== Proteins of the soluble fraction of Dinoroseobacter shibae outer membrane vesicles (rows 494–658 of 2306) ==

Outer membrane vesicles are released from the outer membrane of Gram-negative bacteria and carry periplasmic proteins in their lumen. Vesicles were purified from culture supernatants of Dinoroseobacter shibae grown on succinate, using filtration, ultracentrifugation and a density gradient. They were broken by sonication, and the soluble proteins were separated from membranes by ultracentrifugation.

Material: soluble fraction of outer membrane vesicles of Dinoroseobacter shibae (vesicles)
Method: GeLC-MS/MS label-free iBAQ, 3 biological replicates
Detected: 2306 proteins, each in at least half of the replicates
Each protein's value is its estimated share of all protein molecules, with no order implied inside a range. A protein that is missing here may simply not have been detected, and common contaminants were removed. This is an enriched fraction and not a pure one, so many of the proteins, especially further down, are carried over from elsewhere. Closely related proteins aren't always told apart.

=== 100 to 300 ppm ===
id	protein
aspS	Aspartate--tRNA(Asp/Asn) ligase
bchL	Light-independent protochlorophyllide reductase iron-sulfur ATP-binding protein
coaD	Phosphopantetheine adenylyltransferase
ctaA	Heme A synthase
cysS	Cysteine--tRNA ligase
dnaJ	Chaperone protein DnaJ
Dshi_0002	glutamate synthase[Dinoroseobacter shibae DFL-12 DSM 16493]
Dshi_0016	lytic murein transglycosylase[Dinoroseobacter shibae DFL-12 DSM 16493]
Dshi_0018	multicopper oxidase[Dinoroseobacter shibae DFL-12 DSM 16493]
Dshi_0038	two component transcriptional regulator[Dinoroseobacter shibae DFL-12 DSM 16493]
Dshi_0061	amidase[Dinoroseobacter shibae DFL-12 DSM 16493]
Dshi_0137	endoribonuclease L-PSP[Dinoroseobacter shibae DFL-12 DSM 16493]
Dshi_0191	protein of unknown function DUF88[Dinoroseobacter shibae DFL-12 DSM 16493]
Dshi_0237	phenylalanyl-tRNA synthetase, beta subunit[Dinoroseobacter shibae DFL-12 DSM 16493]
Dshi_0307	30S ribosomal protein S13[Dinoroseobacter shibae DFL-12 DSM 16493]
Dshi_0353	signal recognition particle protein[Dinoroseobacter shibae DFL-12 DSM 16493]
Dshi_0481	Sulphur oxidation protein SoxZ
Dshi_0485	MSP domain-containing protein
Dshi_0554	ribitol 2-dehydrogenase[Dinoroseobacter shibae DFL-12 DSM 16493]
Dshi_0583	2-dehydro-3-deoxyphosphooctonate aldolase[Dinoroseobacter shibae DFL-12 DSM 16493]
Dshi_0596	2-isopropylmalate synthase[Dinoroseobacter shibae DFL-12 DSM 16493]
Dshi_0607	TRAP dicarboxylate transporter- DctP subunit[Dinoroseobacter shibae DFL-12 DSM 16493]
Dshi_0627	basic organic compound ABC-transporter[Dinoroseobacter shibae DFL-12 DSM 16493]
Dshi_0662	cytochrome c oxidase[Dinoroseobacter shibae DFL-12 DSM 16493]
Dshi_0675	gamma-glutamyltransferase[Dinoroseobacter shibae DFL-12 DSM 16493]
Dshi_0718	carboxyl transferase[Dinoroseobacter shibae DFL-12 DSM 16493]
Dshi_0765	transcriptional regulator[Dinoroseobacter shibae DFL-12 DSM 16493]
Dshi_0798	acetylornithine and succinylornithine[Dinoroseobacter shibae DFL-12 DSM 16493]
Dshi_0805	sulfoacetaldehyde acetyltransferase[Dinoroseobacter shibae DFL-12 DSM 16493]
Dshi_0831	uracil phosphoribosyltransferase[Dinoroseobacter shibae DFL-12 DSM 16493]
Dshi_0847	dihydroorotate oxidase[Dinoroseobacter shibae DFL-12 DSM 16493]
Dshi_0891	cysteine synthase A[Dinoroseobacter shibae DFL-12 DSM 16493]
Dshi_0903	Sulfatase-modifying factor enzyme-like domain-containing protein
Dshi_0911	thiamine-phosphate diphosphorylase[Dinoroseobacter shibae DFL-12 DSM 16493]
Dshi_0914	glycine oxidase ThiO[Dinoroseobacter shibae DFL-12 DSM 16493]
Dshi_0952	tryptophan synthase, alpha subunit[Dinoroseobacter shibae DFL-12 DSM 16493]
Dshi_1016	PhoH family protein[Dinoroseobacter shibae DFL-12 DSM 16493]
Dshi_1060	Transferrin-binding protein B C-lobe/N-lobe beta-barrel domain-containing protein
Dshi_1115	ATP-dependent metalloprotease FtsH[Dinoroseobacter shibae DFL-12 DSM 16493]
Dshi_1133	lytic transglycosylase catalytic[Dinoroseobacter shibae DFL-12 DSM 16493]
Dshi_1135	putative signal transduction histidine kinase[Dinoroseobacter shibae DFL-12 DSM 16493]
Dshi_1139	peptidase U62 modulator of DNA gyrase[Dinoroseobacter shibae DFL-12 DSM 16493]
Dshi_1146	threonine synthase[Dinoroseobacter shibae DFL-12 DSM 16493]
Dshi_1149	translation initiation factor IF-3[Dinoroseobacter shibae DFL-12 DSM 16493]
Dshi_1150	ferredoxin--NADP(+) reductase[Dinoroseobacter shibae DFL-12 DSM 16493]
Dshi_1163	efflux transporter[Dinoroseobacter shibae DFL-12 DSM 16493]
Dshi_1167	peptidase M48 Ste24p[Dinoroseobacter shibae DFL-12 DSM 16493]
Dshi_1171	penicillin-binding protein[Dinoroseobacter shibae DFL-12 DSM 16493]
Dshi_1173	NMT1/THI5 like domain protein[Dinoroseobacter shibae DFL-12 DSM 16493]
Dshi_1248	extracellular solute-binding protein family 1[Dinoroseobacter shibae DFL-12 DSM 16493]
Dshi_1293	glucosamine--fructose-6-phosphate[Dinoroseobacter shibae DFL-12 DSM 16493]
Dshi_1313	NADH-quinone oxidoreductase, E subunit[Dinoroseobacter shibae DFL-12 DSM 16493]
Dshi_1320	NADH-quinone oxidoreductase[Dinoroseobacter shibae DFL-12 DSM 16493]
Dshi_1395	acetyl-CoA carboxylase[Dinoroseobacter shibae DFL-12 DSM 16493]
Dshi_1409	Flagellar motor switch protein FliN-like C-terminal domain-containing protein
Dshi_1459	DUF2059 domain-containing protein
Dshi_1476	DNA gyrase, A subunit[Dinoroseobacter shibae DFL-12 DSM 16493]
Dshi_1502	acyl-[acyl-carrier-protein]--UDP-N-[Dinoroseobacter shibae DFL-12 DSM 16493]
Dshi_1540	protease[Dinoroseobacter shibae DFL-12 DSM 16493]
Dshi_1541	putative amidohydrolase 3[Dinoroseobacter shibae DFL-12 DSM 16493]
Dshi_1570	Lipoprotein
Dshi_1594	putative alpha/beta hydrolase[Dinoroseobacter shibae DFL-12 DSM 16493]
Dshi_1604	putative enoyl-CoA hydratase[Dinoroseobacter shibae DFL-12 DSM 16493]
Dshi_1605	lytic murein transglycosylase[Dinoroseobacter shibae DFL-12 DSM 16493]
Dshi_1626	sufD[Dinoroseobacter shibae DFL-12 DSM 16493]
Dshi_1677	putative dehypteroate synthase[Dinoroseobacter shibae DFL-12 DSM 16493]
Dshi_1722	HTH merR-type domain-containing protein
Dshi_1745	CBS domain-containing protein
Dshi_1747	acylating methylmalonate-semialdehyde[Dinoroseobacter shibae DFL-12 DSM 16493]
Dshi_1800	indole-3-glycerol phosphate synthase[Dinoroseobacter shibae DFL-12 DSM 16493]
Dshi_1806	citrate synthase[Dinoroseobacter shibae DFL-12 DSM 16493]
Dshi_1845	putative flagellar motor switch protein fliG[Dinoroseobacter shibae DFL-12 DSM 16493]
Dshi_1858	protein-export membrane protein[Dinoroseobacter shibae DFL-12 DSM 16493]
Dshi_1878	Nonspecific acid phosphatase
Dshi_1957	Uncharacterized protein
Dshi_2017	sn-glycerol-3-phosphate import ATP-binding[Dinoroseobacter shibae DFL-12 DSM 16493]
Dshi_2072	putative Gluconate 2-dehydrogenase flavoprotein[Dinoroseobacter shibae DFL-12 DSM 16493]
Dshi_2152	DUF3179 domain-containing protein
Dshi_2157	Septum formation initiator
Dshi_2158	pyruvate dehydrogenase E1 component subunit[Dinoroseobacter shibae DFL-12 DSM 16493]
Dshi_2183	malonyl CoA-acyl carrier protein transacylase[Dinoroseobacter shibae DFL-12 DSM 16493]
Dshi_2197	hypothetical protein[Dinoroseobacter shibae DFL-12 DSM 16493]
Dshi_2206	lysyl-tRNA synthetase[Dinoroseobacter shibae DFL-12 DSM 16493]
Dshi_2233	poly-beta-hydroxybutyrate polymerase[Dinoroseobacter shibae DFL-12 DSM 16493]
Dshi_2236	Uncharacterized protein
Dshi_2289	amidohydrolase[Dinoroseobacter shibae DFL-12 DSM 16493]
Dshi_2319	putative quinone oxidoreductase[Dinoroseobacter shibae DFL-12 DSM 16493]
Dshi_2347	transcriptional regulator, LysR family[Dinoroseobacter shibae DFL-12 DSM 16493]
Dshi_2471	UDP-N-acetylmuramoylalanyl-D-glutamate--2,[Dinoroseobacter shibae DFL-12 DSM 16493]
Dshi_2609	RNA polymerase[Dinoroseobacter shibae DFL-12 DSM 16493]
Dshi_2656	putative bifunctional SAT/APS kinase: sulfate[Dinoroseobacter shibae DFL-12 DSM 16493]
Dshi_2659	carbon monoxide dehydrogenase large chain[Dinoroseobacter shibae DFL-12 DSM 16493]
Dshi_2666	MSP domain-containing protein
Dshi_2694	putative cytochrome c family protein[Dinoroseobacter shibae DFL-12 DSM 16493]
Dshi_2725	hypothetical protein[Dinoroseobacter shibae DFL-12 DSM 16493]
Dshi_2794	Antifreeze protein
Dshi_2823	aldo/keto reductase[Dinoroseobacter shibae DFL-12 DSM 16493]
Dshi_2827	Lipid/polyisoprenoid-binding YceI-like domain-containing protein
Dshi_2829	glutathione synthetase[Dinoroseobacter shibae DFL-12 DSM 16493]
Dshi_2836	tryptophanyl-tRNA synthetase[Dinoroseobacter shibae DFL-12 DSM 16493]
Dshi_2859	Uncharacterized protein
Dshi_2865	succinate dehydrogenas flavoprotein subunit[Dinoroseobacter shibae DFL-12 DSM 16493]
Dshi_2906	AAA+ ATPase domain-containing protein
Dshi_2914	putative alpha/beta hydrolase[Dinoroseobacter shibae DFL-12 DSM 16493]
Dshi_2924	pyrophosphate phospho-hydrolase[Dinoroseobacter shibae DFL-12 DSM 16493]
Dshi_2939	ATP-dependent Clp protease ATP-binding subunit[Dinoroseobacter shibae DFL-12 DSM 16493]
Dshi_2940	OmpA-like domain-containing protein
Dshi_3006	ribulose-phosphate 3-epimerase[Dinoroseobacter shibae DFL-12 DSM 16493]
Dshi_3022	PfkB domain protein[Dinoroseobacter shibae DFL-12 DSM 16493]
Dshi_3032	heparinase II/III family protein[Dinoroseobacter shibae DFL-12 DSM 16493]
Dshi_3050	citrate lyase subunit beta[Dinoroseobacter shibae DFL-12 DSM 16493]
Dshi_3101	OmpA domain protein[Dinoroseobacter shibae DFL-12 DSM 16493]
Dshi_3112	nonspecific acid phosphatase[Dinoroseobacter shibae DFL-12 DSM 16493]
Dshi_3126	putative periplasmic iron-binding protein[Dinoroseobacter shibae DFL-12 DSM 16493]
Dshi_3144	sugar ABC transporter, periplasmic sugar-binding[Dinoroseobacter shibae DFL-12 DSM 16493]
Dshi_3146	acetyl-coenzyme A carboxylase carboxyl[Dinoroseobacter shibae DFL-12 DSM 16493]
Dshi_3210	putative phospholipase D protein[Dinoroseobacter shibae DFL-12 DSM 16493]
Dshi_3217	CRISPR-associated protein[Dinoroseobacter shibae DFL-12 DSM 16493]
Dshi_3238	Nitrogen regulatory protein P-II
Dshi_3264	flagellar MS-ring protein FliF[Dinoroseobacter shibae DFL-12 DSM 16493]
Dshi_3317	phosphoserine aminotransferase[Dinoroseobacter shibae DFL-12 DSM 16493]
Dshi_3322	transcriptional regulator[Dinoroseobacter shibae DFL-12 DSM 16493]
Dshi_3335	protein of unknown function YGGT[Dinoroseobacter shibae DFL-12 DSM 16493]
Dshi_3355	DNA gyrase subunit B[Dinoroseobacter shibae DFL-12 DSM 16493]
Dshi_3370	enoyl-CoA hydratase/isomerase[Dinoroseobacter shibae DFL-12 DSM 16493]
Dshi_3424	Porin
Dshi_3439	thioredoxin[Dinoroseobacter shibae DFL-12 DSM 16493]
Dshi_3517	bacteriachlorophyllide reductase iron protein[Dinoroseobacter shibae DFL-12 DSM 16493]
Dshi_3518	bacteriachlorophyllide reductase iron protein[Dinoroseobacter shibae DFL-12 DSM 16493]
Dshi_3524	reaction center protein M chain[Dinoroseobacter shibae DFL-12 DSM 16493]
Dshi_3544	aerobic magnesium-protoporphyrin IX monomethyl[Dinoroseobacter shibae DFL-12 DSM 16493]
Dshi_3568	Uncharacterized protein
Dshi_3645	VirB8 family protein[Dinoroseobacter shibae DFL-12 DSM 16493]
Dshi_3684	Phytanoyl-CoA dioxygenase
Dshi_3826	enoyl-CoA hydratase (PaaF) and 3-hydroxyacyl-CoA[Dinoroseobacter shibae DFL-12 DSM 16493]
Dshi_3858	protein of unknown function DUF940 membrane[Dinoroseobacter shibae DFL-12 DSM 16493]
Dshi_3928	homocysteine S-methyltransferase[Dinoroseobacter shibae DFL-12 DSM 16493]
Dshi_3978	lytic transglycosylase catalytic[Dinoroseobacter shibae DFL-12 DSM 16493]
Dshi_4103	replication protein B[Dinoroseobacter shibae DFL-12 DSM 16493]
Dshi_4139	GDP-mannose 4,6-dehydratase[Dinoroseobacter shibae DFL-12 DSM 16493]
Dshi_4149	transferase hexapeptide repeat containing[Dinoroseobacter shibae DFL-12 DSM 16493]
Dshi_4155	Ig-like SoxY domain-containing protein
Dshi_4171	periplasmic glucan biosynthesis protein MdoG[Dinoroseobacter shibae DFL-12 DSM 16493]
Dshi_4218	Uncharacterized protein
eno	Enolase
era	GTPase Era
fhs	Formate--tetrahydrofolate ligase
gatB	Aspartyl/glutamyl-tRNA(Asn/Gln) amidotransferase subunit B
glmU	Bifunctional protein GlmU
gpmI	2,3-bisphosphoglycerate-independent phosphoglycerate mutase
guaA	GMP synthase [glutamine-hydrolyzing]
hisC	Histidinol-phosphate aminotransferase
ispG	4-hydroxy-3-methylbut-2-en-1-yl diphosphate synthase (flavodoxin)
lepA	Elongation factor 4
leuD	3-isopropylmalate dehydratase small subunit
nuoC	NADH-quinone oxidoreductase subunit C
pgk	Phosphoglycerate kinase
proS	Proline--tRNA ligase
purA	Adenylosuccinate synthetase
rpiA	Ribose-5-phosphate isomerase A
rplQ	Large ribosomal subunit protein bL17
rpsR	Small ribosomal subunit protein bS18
rpsS	Small ribosomal subunit protein uS19
secA	Protein translocase subunit SecA
thrS	Threonine--tRNA ligase